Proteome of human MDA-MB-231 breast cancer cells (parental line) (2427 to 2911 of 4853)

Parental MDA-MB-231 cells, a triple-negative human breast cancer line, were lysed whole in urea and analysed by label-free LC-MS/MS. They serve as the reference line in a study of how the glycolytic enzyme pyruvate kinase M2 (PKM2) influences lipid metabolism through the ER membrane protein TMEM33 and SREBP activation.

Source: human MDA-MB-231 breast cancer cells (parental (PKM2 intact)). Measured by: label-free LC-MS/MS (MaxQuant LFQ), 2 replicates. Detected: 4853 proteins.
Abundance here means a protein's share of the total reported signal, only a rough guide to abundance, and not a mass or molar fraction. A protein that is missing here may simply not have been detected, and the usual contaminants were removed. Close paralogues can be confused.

symbol	description	abundance (ppm)
PMPCB	Mitochondrial-processing peptidase subunit beta	34
CSNK1A1/CSNK1A1L	Casein kinase I isoform alpha	34
PCM1	Pericentriolar material 1 protein	34
MRPS30	Large ribosomal subunit protein mL65	34
SH3GLB2	Endophilin-B2	34
RBPJ	Recombining binding protein suppressor of hairless	34
TMX3	Protein disulfide-isomerase TMX3	34
SMTN	Smoothelin	34
INF2	Inverted formin-2	34
UFL1	E3 UFM1-protein ligase 1	34
CAMK2D	Calcium/calmodulin-dependent protein kinase type II subunit delta	34
ZBTB8OS	Protein archease	34
BABAM2	BRISC and BRCA1-A complex member 2	34
MTX1	Metaxin-1	34
HEBP2	Heme-binding protein 2	34
ERCC2	General transcription and DNA repair factor IIH helicase subunit XPD	34
LARP4	La-related protein 4	34
CHLSN	Protein cholesin	34
FUT8	Alpha-(1,6)-fucosyltransferase	33
DHX36	ATP-dependent DNA/RNA helicase DHX36	33
SREK1	Splicing regulatory glutamine/lysine-rich protein 1	33
GOLIM4	Golgi integral membrane protein 4	33
FDFT1	Squalene synthase	33
SLC4A7	Sodium bicarbonate cotransporter 3	33
MAPKAPK3	MAP kinase-activated protein kinase 3	33
AP3D1	AP-3 complex subunit delta-1	33
DNPEP	Aspartyl aminopeptidase	33
GLTP	Glycolipid transfer protein	33
ARIH1	E3 ubiquitin-protein ligase ARIH1	33
TRMT1	tRNA (guanine(26)-N(2))-dimethyltransferase	33
EPHB2	Ephrin type-B receptor 2	33
UTP6	U3 small nucleolar RNA-associated protein 6 homolog	33
SLC27A4	Long-chain fatty acid transport protein 4	33
KDM3B	Lysine-specific demethylase 3B	33
COPS7A	COP9 signalosome complex subunit 7a	33
DEGS1	Sphingolipid delta(4)-desaturase DES1	33
CLEC2B	C-type lectin domain family 2 member B	33
NEU1	Sialidase-1	33
MFAP1	Microfibrillar-associated protein 1	33
PSMG1	Proteasome assembly chaperone 1	33
KIF23	Kinesin-like protein KIF23	33
FAHD2A	Oxaloacetate tautomerase FAHD2A, mitochondrial	33
HDHD5	Haloacid dehalogenase-like hydrolase domain-containing 5	33
GCLM	Glutamate--cysteine ligase regulatory subunit	33
MRPL16	Large ribosomal subunit protein uL16m	32
FUBP1	Far upstream element-binding protein 1	32
ACAA1	3-ketoacyl-CoA thiolase, peroxisomal	32
POGLUT3	Protein O-glucosyltransferase 3	32
CD320	CD320 antigen	32
PKN1	Serine/threonine-protein kinase N1	32
TRIP11	Thyroid receptor-interacting protein 11	32
MORF4L1	Mortality factor 4-like protein 1	32
COA7	Cytochrome c oxidase assembly factor 7	32
RRP8	Ribosomal RNA-processing protein 8	32
MGME1	Mitochondrial genome maintenance exonuclease 1	32
CD58	Lymphocyte function-associated antigen 3	32
LARP4B	La-related protein 4B	32
TEX264	Testis-expressed protein 264	32
MOB1A/MOB1B	MOB kinase activator 1A	32
ME2	NAD-dependent malic enzyme, mitochondrial	32
DCAF1	DDB1- and CUL4-associated factor 1	32
CDK5RAP3	CDK5 regulatory subunit-associated protein 3	32
PSMF1	Proteasome inhibitor PI31 subunit	32
TXLNG	Gamma-taxilin	32
POLR2C	DNA-directed RNA polymerase II subunit RPB3	32
ERLEC1	Endoplasmic reticulum lectin 1	32
DAGLB	Diacylglycerol lipase-beta	32
RNF113A	E3 ubiquitin-protein ligase RNF113A	32
UBE2E1	Ubiquitin-conjugating enzyme E2 E1	32
MRPS23	Small ribosomal subunit protein mS23	32
ARID1A	AT-rich interactive domain-containing protein 1A	32
BRK1	Protein BRICK1	31
TIMM8A	Mitochondrial import inner membrane translocase subunit Tim8 A	31
MAP1S	Microtubule-associated protein 1S	31
NHERF2	Na(+)/H(+) exchange regulatory cofactor NHE-RF2	31
BID	BH3-interacting domain death agonist	31
SBNO1	Protein strawberry notch homolog 1	31
PPP3R1	Calcineurin subunit B type 1	31
NHLRC2	NHL repeat-containing protein 2	31
STX6	Syntaxin-6	31
FRG1	Protein FRG1	31
CBX1	Chromobox protein homolog 1	31
EHBP1L1	EH domain-binding protein 1-like protein 1	31
FMR1	Fragile X messenger ribonucleoprotein 1	31
OXA1L	Mitochondrial inner membrane protein OXA1L	31
PMM2	Phosphomannomutase 2	31
RIGI	Antiviral innate immune response receptor RIG-I	31
GLB1	Beta-galactosidase	31
DARS2	Aspartate--tRNA ligase, mitochondrial	31
LGMN	Legumain	31
TEX10	Testis-expressed protein 10	31
COIL	Coilin	31
MYEF2	Myelin expression factor 2	31
PNPO	Pyridoxine-5'-phosphate oxidase	31
POLDIP2	Polymerase delta-interacting protein 2	31
ANKRD17	Ankyrin repeat domain-containing protein 17	31
SLC4A1AP	Kanadaptin	31
RPS6KA1	Ribosomal protein S6 kinase alpha-1	31
TRMT5	tRNA (guanine(37)-N(1))-methyltransferase	31
PDPR	Pyruvate dehydrogenase phosphatase regulatory subunit, mitochondrial	31
CHD1	Chromodomain-helicase-DNA-binding protein 1	31
IRF2BP2	Interferon regulatory factor 2-binding protein 2	30
PLCG1	1-phosphatidylinositol 4,5-bisphosphate phosphodiesterase gamma-1	30
MRPL13	Large ribosomal subunit protein uL13m	30
MPI	Mannose-6-phosphate isomerase	30
BAG5	BAG family molecular chaperone regulator 5	30
GNE	Bifunctional UDP-N-acetylglucosamine 2-epimerase/N-acetylmannosamine kinase	30
FIS1	Mitochondrial fission 1 protein	30
KALRN	Kalirin	30
TACSTD2	Tumor-associated calcium signal transducer 2	30
PDCD6	Programmed cell death protein 6	30
ARFGEF2	Brefeldin A-inhibited guanine nucleotide-exchange protein 2	30
MRPL24	Large ribosomal subunit protein uL24m	30
TAX1BP3	Tax1-binding protein 3	30
MAGT1	Dolichyl-diphosphooligosaccharide--protein glycosyltransferase subunit MAGT1	30
MVD	Diphosphomevalonate decarboxylase	30
EXOC1	Exocyst complex component 1	30
NGLY1	Peptide-N(4)-(N-acetyl-beta-glucosaminyl)asparagine amidase	30
WDR44	WD repeat-containing protein 44	30
PHLDA1	Pleckstrin homology-like domain family A member 1	30
YTHDF1	YTH domain-containing family protein 1	30
MFGE8	Lactadherin	30
KGD4	Alpha-ketoglutarate dehydrogenase component 4	30
LSM7	U6 snRNA-associated Sm-like protein LSm7	30
TPP2	Tripeptidyl-peptidase 2	30
PPP4R3A	Serine/threonine-protein phosphatase 4 regulatory subunit 3A	30
AP3M1	AP-3 complex subunit mu-1	29
FMNL1	Formin-like protein 1	29
MAFF	Transcription factor MafF	29
CHMP5	Charged multivesicular body protein 5	29
TRMT112	Multifunctional methyltransferase subunit TRM112-like protein	29
CKB	Creatine kinase B-type	29
SEC24B	Protein transport protein Sec24B	29
RCOR1	REST corepressor 1	29
MFN2	Mitofusin-2	29
PHIP	PH-interacting protein	29
WDR33	pre-mRNA 3' end processing protein WDR33	29
SMPD4	Sphingomyelin phosphodiesterase 4	29
CMBL	Carboxymethylenebutenolidase homolog	29
SCARB1	Scavenger receptor class B member 1	29
MYO1E	Unconventional myosin-Ie	29
GRN	Progranulin	29
ATP6V1G1	V-type proton ATPase subunit G 1	29
PRKAG1	5'-AMP-activated protein kinase subunit gamma-1	29
ABI1	Abl interactor 1	29
ITCH	E3 ubiquitin-protein ligase Itchy homolog	29
ARFIP2	Arfaptin-2	29
MAD1L1	Mitotic spindle assembly checkpoint protein MAD1	29
UBASH3B	Ubiquitin-associated and SH3 domain-containing protein B	29
ARFGAP2	ADP-ribosylation factor GTPase-activating protein 2	29
RHOT2	Mitochondrial Rho GTPase 2	29
RFC1	Replication factor C subunit 1	29
UTP3	Something about silencing protein 10	29
SLC39A7	Zinc transporter SLC39A7	29
EPS8L2	Epidermal growth factor receptor kinase substrate 8-like protein 2	29
NFS1	Cysteine desulfurase	29
RPRD2	Regulation of nuclear pre-mRNA domain-containing protein 2	29
TPRKB	EKC/KEOPS complex subunit TPRKB	29
NDC1	Nucleoporin NDC1	29
GLRX5	Glutaredoxin-related protein 5, mitochondrial	29
RIN1	Ras and Rab interactor 1	29
SYNE2	Nesprin-2	29
ABT1	Activator of basal transcription 1	29
ELMO2	Engulfment and cell motility protein 2	28
MRPL32	Large ribosomal subunit protein bL32m	28
AKAP9	A-kinase anchor protein 9	28
ERGIC3	Endoplasmic reticulum-Golgi intermediate compartment protein 3	28
MRPL28	Large ribosomal subunit protein bL28m	28
SNX5	Sorting nexin-5	28
SLC7A1	High affinity cationic amino acid transporter 1	28
DCPS	m7GpppX diphosphatase	28
IVD	Isovaleryl-CoA dehydrogenase, mitochondrial	28
MRPS35	Small ribosomal subunit protein mS35	28
NOSIP	Nitric oxide synthase-interacting protein	28
SUPT4H1	Transcription elongation factor SPT4	28
DCTPP1	dCTP pyrophosphatase 1	28
SNX9	Sorting nexin-9	28
GTF2H1	General transcription factor IIH subunit 1	28
NDUFV3	NADH dehydrogenase [ubiquinone] flavoprotein 3, mitochondrial	28
SIGMAR1	Sigma non-opioid intracellular receptor 1	28
RING1	E3 ubiquitin-protein ligase RING1	28
COA3	Cytochrome c oxidase assembly factor 3 homolog, mitochondrial	28
NAPG	Gamma-soluble NSF attachment protein	28
NDUFA2	NADH dehydrogenase [ubiquinone] 1 alpha subcomplex subunit 2	28
TP53RK	EKC/KEOPS complex subunit TP53RK	28
PSMG2	Proteasome assembly chaperone 2	28
TJP1	Tight junction protein 1	28
NOL9	Polynucleotide 5'-hydroxyl-kinase NOL9	28
PPIE	Peptidyl-prolyl cis-trans isomerase E	28
PAIP2	Polyadenylate-binding protein-interacting protein 2	28
CD82	CD82 antigen	28
ADD1	Alpha-adducin	28
HBS1L	HBS1-like protein	28
SMARCB1	SWI/SNF-related matrix-associated actin-dependent regulator of chromatin subfamily B member 1	28
NUDCD3	NudC domain-containing protein 3	28
TEAD3	Transcriptional enhancer factor TEF-5	28
LEO1	RNA polymerase-associated protein LEO1	28
SPANXA1	Sperm protein associated with the nucleus on the X chromosome A	28
LRWD1	Leucine-rich repeat and WD repeat-containing protein 1	28
GNL2	Nucleolar GTP-binding protein 2	28
ZC3H18	Zinc finger CCCH domain-containing protein 18	28
DNAJC3	DnaJ homolog subfamily C member 3	28
MRPL11	Large ribosomal subunit protein uL11m	28
PTBP3	Polypyrimidine tract-binding protein 3	28
ARHGEF28	Rho guanine nucleotide exchange factor 28	27
SMG1	Serine/threonine-protein kinase SMG1	27
NDUFAF4	NADH dehydrogenase [ubiquinone] 1 alpha subcomplex assembly factor 4	27
WRNIP1	ATPase WRNIP1	27
EPS15	Epidermal growth factor receptor substrate 15	27
LAS1L	Ribosomal biogenesis protein LAS1L	27
NDUFB1	NADH dehydrogenase [ubiquinone] 1 beta subcomplex subunit 1	27
PIGS	GPI-anchor transamidase component PIGS	27
SPART	Spartin	27
MAP3K20	Mitogen-activated protein kinase kinase kinase 20	27
CSNK1E	Casein kinase I isoform epsilon	27
RSU1	Ras suppressor protein 1	27
COASY	Bifunctional coenzyme A synthase	27
CUSTOS	Protein CUSTOS	27
NRM	Nurim	27
EHD2	EH domain-containing protein 2	27
PFDN4	Prefoldin subunit 4	27
MRPS26	Small ribosomal subunit protein mS26	27
ASH2L	Set1/Ash2 histone methyltransferase complex subunit ASH2	27
LSM12	Protein LSM12	27
TMEM70	Transmembrane protein 70, mitochondrial	27
TUBGCP2	Gamma-tubulin complex component 2	27
UBL5	Ubiquitin-like protein 5	27
SMAD3/SMAD2	Mothers against decapentaplegic homolog 3	27
EIPR1	EARP and GARP complex-interacting protein 1	27
TARS2	Threonine--tRNA ligase, mitochondrial	26
PRORP	Mitochondrial ribonuclease P catalytic subunit	26
PPP1R10	Serine/threonine-protein phosphatase 1 regulatory subunit 10	26
METTL3	N(6)-adenosine-methyltransferase catalytic subunit METTL3	26
CKS1B	Cyclin-dependent kinases regulatory subunit 1	26
GYG1	Glycogenin-1	26
AUP1	Lipid droplet-regulating VLDL assembly factor AUP1	26
ADAM17	Disintegrin and metalloproteinase domain-containing protein 17	26
POLR1B	DNA-directed RNA polymerase I subunit RPA2	26
CASP4	Caspase-4	26
ANK2	Ankyrin-2	26
NECAP2	Adaptin ear-binding coat-associated protein 2	26
ESAM	Endothelial cell-selective adhesion molecule	26
SARS2	Serine--tRNA ligase, mitochondrial	26
WASHC2A	WASH complex subunit 2A	26
GTF2E1	General transcription factor IIE subunit 1	26
TMX2	Thioredoxin-related transmembrane protein 2	26
NADK2	NAD kinase 2, mitochondrial	26
NFATC2	Nuclear factor of activated T-cells, cytoplasmic 2	26
SLC33A1	Acetyl-coenzyme A transporter 1	26
CIT	Citron Rho-interacting kinase	26
ALG5	Dolichyl-phosphate beta-glucosyltransferase	26
BAIAP2	BAR/IMD domain-containing adapter protein 2	26
PRXL2A	Peroxiredoxin-like 2A	26
BRD2	Bromodomain-containing protein 2	26
AAK1	AP2-associated protein kinase 1	26
PIN4	Peptidyl-prolyl cis-trans isomerase NIMA-interacting 4	26
CNOT9	CCR4-NOT transcription complex subunit 9	26
NUMB	Protein numb homolog	26
PRKCD	Protein kinase C delta type	26
HEG1	Protein HEG homolog 1	26
SGPL1	Sphingosine-1-phosphate lyase 1	26
ILKAP	Integrin-linked kinase-associated serine/threonine phosphatase 2C	26
MRGBP	MRG/MORF4L-binding protein	26
ACAP2	Arf-GAP with coiled-coil, ANK repeat and PH domain-containing protein 2	26
MRPL2	Large ribosomal subunit protein uL2m	26
NDUFB4	NADH dehydrogenase [ubiquinone] 1 beta subcomplex subunit 4	25
ABRAXAS2	BRISC complex subunit Abraxas 2	25
RAB5A	Ras-related protein Rab-5A	25
NEDD1	Protein NEDD1	25
MRPL48	Large ribosomal subunit protein mL48	25
BCL10	B-cell lymphoma/leukemia 10	25
BCAR3	Breast cancer anti-estrogen resistance protein 3	25
DERA	Deoxyribose-phosphate aldolase	25
PYM1	Partner of Y14 and mago	25
MTOR	Serine/threonine-protein kinase mTOR	25
RAB11FIP1	Rab11 family-interacting protein 1	25
ERI1	3'-5' exoribonuclease 1	25
NAGK	N-acetyl-D-glucosamine kinase	25
SHC1	SHC-transforming protein 1	25
SEC61G	Protein transport protein Sec61 subunit gamma	25
PPCS	Phosphopantothenate--cysteine ligase	25
WAC	WW domain-containing adapter protein with coiled-coil	25
ASAH1	Acid ceramidase	25
CTCF	Transcriptional repressor CTCF	25
RRAS	Ras-related protein R-Ras	25
IAH1	Isoamyl acetate-hydrolyzing esterase 1 homolog	25
UBE2L6	Ubiquitin/ISG15-conjugating enzyme E2 L6	25
PELO	Protein pelota homolog	25
AFG2A	ATPase family gene 2 protein homolog A	25
VWA5A	von Willebrand factor A domain-containing protein 5A	25
CTTNBP2NL	CTTNBP2 N-terminal-like protein	25
CHID1	Chitinase domain-containing protein 1	25
LMAN2L	VIP36-like protein	25
SMYD5	Protein-lysine N-trimethyltransferase SMYD5	25
NIPBL	Nipped-B-like protein	25
H2AX	Histone H2AX	25
COX7A2L	Cytochrome c oxidase subunit 7A2-like, mitochondrial	25
MRPL23	Large ribosomal subunit protein uL23m	25
HSPBP1	Hsp70-binding protein 1	25
TONSL	Tonsoku-like protein	25
SNTB2	Beta-2-syntrophin	25
CDK9	Cyclin-dependent kinase 9	25
GMPPB	Mannose-1-phosphate guanylyltransferase catalytic subunit beta	25
SENP3	Sentrin-specific protease 3	25
RBM22	Pre-mRNA-splicing factor RBM22	25
SPATS2	Spermatogenesis-associated serine-rich protein 2	25
DHRS7	Dehydrogenase/reductase SDR family member 7	24
ITM2B	Integral membrane protein 2B	24
GYS1	Glycogen [starch] synthase, muscle	24
ATAD2	ATPase family AAA domain-containing protein 2	24
CEBPB	CCAAT/enhancer-binding protein beta	24
PBRM1	Protein polybromo-1	24
ICAM1	Intercellular adhesion molecule 1	24
JMJD6	Bifunctional arginine demethylase and lysyl-hydroxylase JMJD6	24
ARL6IP4	ADP-ribosylation factor-like protein 6-interacting protein 4	24
PCDHGA5	Protocadherin gamma-A5	24
BCAR1	Breast cancer anti-estrogen resistance protein 1	24
NENF	Neudesin	24
THNSL1	Threonine synthase-like 1	24
SLC39A14	Metal cation symporter ZIP14	24
PTER	N-acetyltaurine hydrolase	24
ZPR1	Zinc finger protein ZPR1	24
RLIG1	RNA ligase 1	24
BRCC3	Lys-63-specific deubiquitinase BRCC36	24
ACYP1	Acylphosphatase-1	24
EIF4EBP1	Eukaryotic translation initiation factor 4E-binding protein 1	24
IMP4	U3 small nucleolar ribonucleoprotein protein IMP4	24
ZC3H4	Zinc finger CCCH domain-containing protein 4	24
CHMP2B	Charged multivesicular body protein 2b	24
PIH1D1	PIH1 domain-containing protein 1	24
CAP2	Adenylyl cyclase-associated protein 2	24
MET	Hepatocyte growth factor receptor	24
MVB12A	Multivesicular body subunit 12A	24
MAK16	Protein MAK16 homolog	24
ISOC1	Isochorismatase domain-containing protein 1	24
PEX3	Peroxisomal biogenesis factor 3	24
ACSS2	Acetyl-coenzyme A synthetase, cytoplasmic	24
OCIAD2	OCIA domain-containing protein 2	24
GTPBP1	GTP-binding protein 1	24
PPFIBP1	Liprin-beta-1	24
NAA35	N-alpha-acetyltransferase 35, NatC auxiliary subunit	24
DAP	Death-associated protein 1	24
TSPAN6	Tetraspanin-6	23
ERC1	ELKS/Rab6-interacting/CAST family member 1	23
SH3BP4	SH3 domain-binding protein 4	23
ABHD12	Lysophosphatidylserine lipase ABHD12	23
GTF2H2C	General transcription factor IIH subunit 2-like protein	23
LRCH3	DISP complex protein LRCH3	23
LAMC1	Laminin subunit gamma-1	23
GADD45GIP1	Large ribosomal subunit protein mL64	23
UBA5	Ubiquitin-like modifier-activating enzyme 5	23
CFDP1	Craniofacial development protein 1	23
GET4	Golgi to ER traffic protein 4 homolog	23
WTAP	Pre-mRNA-splicing regulator WTAP	23
TPP1	Tripeptidyl-peptidase 1	23
DDRGK1	DDRGK domain-containing protein 1	23
CD68	Macrosialin	23
GCFC2	Intron Large complex component GCFC2	23
GPAT3	Glycerol-3-phosphate acyltransferase 3	23
ATP5IF1	ATPase inhibitor, mitochondrial	23
OSMR	Oncostatin-M-specific receptor subunit beta	23
UBQLN4	Ubiquilin-4	23
MLH1	DNA mismatch repair protein Mlh1	23
ALDH6A1	Methylmalonate-semialdehyde/malonate-semialdehyde dehydrogenase [acylating], mitochondrial	23
DYNLT3	Dynein light chain Tctex-type 3	23
TMEM245	Transmembrane protein 245	23
CCN2	CCN family member 2	23
CXCL8	Interleukin-8	23
JUP	Junction plakoglobin	23
SERINC3	Serine incorporator 3	23
C9orf78	Splicing factor C9orf78	23
RBM7	RNA-binding protein 7	23
SYVN1	E3 ubiquitin-protein ligase synoviolin	23
NCBP2	Nuclear cap-binding protein subunit 2	23
ATP13A1	Endoplasmic reticulum transmembrane helix translocase	23
STRN	Striatin	23
TMEM106B	Transmembrane protein 106B	23
UBR2	E3 ubiquitin-protein ligase UBR2	23
BROX	BRO1 domain-containing protein BROX	23
SLC25A12	Electrogenic aspartate/glutamate antiporter SLC25A12, mitochondrial	23
MEPCE	7SK snRNA methylphosphate capping enzyme	23
ACOT13	Acyl-coenzyme A thioesterase 13	23
RCL1	RNA 3'-terminal phosphate cyclase-like protein	23
CNOT2	CCR4-NOT transcription complex subunit 2	23
COPS8	COP9 signalosome complex subunit 8	23
PSMB9	Proteasome subunit beta type-9	23
GLYR1	Cytokine-like nuclear factor N-PAC	23
HOOK3	Protein Hook homolog 3	23
MICU2	Calcium uptake protein 2, mitochondrial	23
SEC24A	Protein transport protein Sec24A	22
NFU1	NFU1 iron-sulfur cluster scaffold homolog, mitochondrial	22
NIPSNAP2	Protein NipSnap homolog 2	22
DUSP12	Dual specificity protein phosphatase 12	22
THOC7	THO complex subunit 7	22
GON7	EKC/KEOPS complex subunit GON7	22
PIGT	GPI-anchor transamidase component PIGT	22
FHOD1	FH1/FH2 domain-containing protein 1	22
BACH1	Transcription regulator protein BACH1	22
BTAF1	TATA-binding protein-associated factor 172	22
OSBPL9	Oxysterol-binding protein-related protein 9	22
CMSS1	Protein CMSS1	22
YTHDC1	YTH domain-containing protein 1	22
RAB23	Ras-related protein Rab-23	22
BIN1	Myc box-dependent-interacting protein 1	22
CWF19L1	CWF19-like protein 1	22
MYO5A	Unconventional myosin-Va	22
LANCL2	LanC-like protein 2	22
MGST3	Glutathione S-transferase 3, mitochondrial	22
MBD3	Methyl-CpG-binding domain protein 3	22
KDSR	3-ketodihydrosphingosine reductase	22
GTF2E2	Transcription initiation factor IIE subunit beta	22
TERF2IP	Telomeric repeat-binding factor 2-interacting protein 1	22
NEXN	Nexilin	22
LNPK	Endoplasmic reticulum junction formation protein lunapark	22
KPNA1	Importin subunit alpha-5	22
RBM42	RNA-binding protein 42	22
POLR1D	DNA-directed RNA polymerases I and III subunit RPAC2	22
REPS1	RalBP1-associated Eps domain-containing protein 1	22
PARN	Poly(A)-specific ribonuclease PARN	22
DR1	Protein Dr1	22
LARP7	La-related protein 7	22
NCBP3	Nuclear cap-binding protein subunit 3	22
RB1CC1	RB1-inducible coiled-coil protein 1	22
CIP2A	Protein CIP2A	22
VPS36	Vacuolar protein-sorting-associated protein 36	22
BCL2L1	Bcl-2-like protein 1	22
SLC35B2	Adenosine 3'-phospho 5'-phosphosulfate transporter 1	22
ISOC2	Isochorismatase domain-containing protein 2	22
SRBD1	S1 RNA-binding domain-containing protein 1	22
LMF2	Lipase maturation factor 2	22
TTC4	Tetratricopeptide repeat protein 4	22
UNC45A	Protein unc-45 homolog A	22
POLR2G	DNA-directed RNA polymerase II subunit RPB7	22
PKP2	Plakophilin-2	22
CDK7	Cyclin-dependent kinase 7	22
DLGAP4	Disks large-associated protein 4	22
ALKBH5	RNA demethylase ALKBH5	22
GLMN	Glomulin	22
CYP51A1	Lanosterol 14-alpha demethylase	22
RABGAP1	Rab GTPase-activating protein 1	22
RIDA	2-iminobutanoate/2-iminopropanoate deaminase	22
TNIP1	TNFAIP3-interacting protein 1	21
SAP30BP	SAP30-binding protein	21
HSBP1	Heat shock factor-binding protein 1	21
MTA1	Metastasis-associated protein MTA1	21
INTS2	Integrator complex subunit 2	21
TIMM10	Mitochondrial import inner membrane translocase subunit Tim10	21
POLR3C	DNA-directed RNA polymerase III subunit RPC3	21
AKAP17A	A-kinase anchor protein 17A	21
CLASP1	CLIP-associating protein 1	21
HS2ST1	Heparan sulfate 2-O-sulfotransferase 1	21
MRPL49	Large ribosomal subunit protein mL49	21
WDR62	WD repeat-containing protein 62	21
MMGT1	ER membrane protein complex subunit 5	21
TRAF2	TNF receptor-associated factor 2	21
FKBP9	Peptidyl-prolyl cis-trans isomerase FKBP9	21
TMEM41B	Transmembrane protein 41B	21
NDUFA11	NADH dehydrogenase [ubiquinone] 1 alpha subcomplex subunit 11	21
MAP4K5	Mitogen-activated protein kinase kinase kinase kinase 5	21
FYTTD1	UAP56-interacting factor	21
Q6ZSR9	Uncharacterized protein FLJ45252	21
CASK	Peripheral plasma membrane protein CASK	21
CD2BP2	CD2 antigen cytoplasmic tail-binding protein 2	21
MT-CO1	Cytochrome c oxidase subunit 1	21
AAR2	Protein AAR2 homolog	21
APPL2	DCC-interacting protein 13-beta	21
PRRC1	Protein PRRC1	21
SDHC	Succinate dehydrogenase cytochrome b560 subunit, mitochondrial	21
NEMF	Ribosome quality control complex subunit NEMF	21
IWS1	Protein IWS1 homolog	21
PTTG1IP	Pituitary tumor-transforming gene 1 protein-interacting protein	21
PGP	Glycerol-3-phosphate phosphatase	21
SERINC1	Serine incorporator 1	21
PKP3	Plakophilin-3	21
DPF2	Zinc finger protein ubi-d4	21
NDUFB3	NADH dehydrogenase [ubiquinone] 1 beta subcomplex subunit 3	21
OARD1	ADP-ribose glycohydrolase OARD1	21
KIF11	Kinesin-like protein KIF11	21
SELENOF	Selenoprotein F	20
ISY1	Pre-mRNA-splicing factor ISY1 homolog	20
STK39	STE20/SPS1-related proline-alanine-rich protein kinase	20
LYN	Tyrosine-protein kinase Lyn	20
TOLLIP	Toll-interacting protein	20
FNBP1L	Formin-binding protein 1-like	20
PALS2	Protein PALS2	20